Title: Isoallolithocholic acid

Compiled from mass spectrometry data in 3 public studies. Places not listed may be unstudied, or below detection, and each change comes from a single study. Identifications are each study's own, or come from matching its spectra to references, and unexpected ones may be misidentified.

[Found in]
feces (Homo sapiens)	1 study
feces (Mus musculus)	1 study
feces (Mus musculus with Limosilactobacillus reuteri)	1 study
feces (microbial community with Homo sapiens)	1 study

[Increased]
centenarians vs young adults (21-55 years) — feces of healthy adult humans — 17x (n=48)
centenarians vs elderly (85-89 years) — feces of healthy adult humans — 3.8x (n=108)
DSS plus GOS and L. reuteri vs DSS alone — feces of 8-week-old male C57BL/6 mice — 5.6x (n=6)

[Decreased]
3% DSS vs PBS control — feces of 8-week-old male C57BL/6 mice — 3.4x (n=6)